== Intracellular central carbon metabolites in human SGBS adipocytes exposed to 10 µM MINCH ==

MINCH is the primary monoester metabolite of DINCH, a plasticizer introduced to replace the phthalate DEHP. Human SGBS preadipocytes were differentiated for 12 days without rosiglitazone, either with 10 µM MINCH or without it. Intracellular glycolytic, pentose phosphate and TCA cycle metabolites were measured by targeted LC-MS.

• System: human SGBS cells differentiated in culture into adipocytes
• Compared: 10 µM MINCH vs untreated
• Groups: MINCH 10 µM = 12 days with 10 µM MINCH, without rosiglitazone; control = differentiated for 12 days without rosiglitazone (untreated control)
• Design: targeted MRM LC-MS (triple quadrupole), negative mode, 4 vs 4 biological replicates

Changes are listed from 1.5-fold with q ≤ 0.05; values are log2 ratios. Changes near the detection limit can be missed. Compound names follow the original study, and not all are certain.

Of 26 compounds compared, 6 were higher and none lower in “MINCH 10 µM” than in “control”.

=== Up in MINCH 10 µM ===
Name,Log2 fold change,q
Lactic acid,+2.1,0.0007
Glyceraldehyde 3-phosphate,+1.9,0.0008
Phosphoenolpyruvic acid,+1.4,0.03
3-Phosphoglyceric acid,+1.2,0.02
Pyruvic acid,+1.1,0.002
Alanine,+0.8,0.02

The increases fall in lower glycolysis, namely glyceraldehyde 3-phosphate, 3-phosphoglycerate, phosphoenolpyruvate and pyruvate, and in the pyruvate products lactate and alanine. Rosiglitazone raises the same set more strongly.